== Callithrix jacchus SUPT16H FACT complex subunit ==

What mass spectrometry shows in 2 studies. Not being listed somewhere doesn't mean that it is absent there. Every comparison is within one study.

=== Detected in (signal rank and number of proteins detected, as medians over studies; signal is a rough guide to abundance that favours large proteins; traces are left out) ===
- testis | #1100 of 2500 (1 study)
- testicular peritubular cells | #1400 of 2200 (1 study)

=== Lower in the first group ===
- immortalized marmoset testicular peritubular cells (iMKTPC) in culture; bleomycin (25 µg/ml, 24 h, analysed after 10 days) vs DMSO vehicle: 1.7-fold (n=4)